Chlorocebus sabaeus BCKDHA, 2-oxoisovalerate dehydrogenase subunit alpha

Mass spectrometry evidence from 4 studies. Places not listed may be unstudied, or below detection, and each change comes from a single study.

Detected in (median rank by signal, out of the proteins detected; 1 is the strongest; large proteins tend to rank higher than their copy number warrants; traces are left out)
  Vero E6 cells (Chlorocebus sabaeus with Severe acute respiratory syndrome coronavirus 2) [no. 1900 of 4400 (3 studies, 1500 to 3000)]
  Vero E6 cells [no. 2300 of 5100 (2 studies, 1600 to 3000)]
  COS-7 cells [no. 4000 of 7900 (1 study)]